Prefoldin subunit 1 (MGAL_10B059871) in Mytilus galloprovincialis

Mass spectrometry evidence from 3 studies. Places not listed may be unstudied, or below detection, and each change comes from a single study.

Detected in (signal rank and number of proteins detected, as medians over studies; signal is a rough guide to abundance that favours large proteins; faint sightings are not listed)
• gill [no. 1200 of 3600 (1 study)]
• hemocytes [no. 650 of 1100 (1 study)]
• oocytes [no. 1800 of 2700 (1 study)]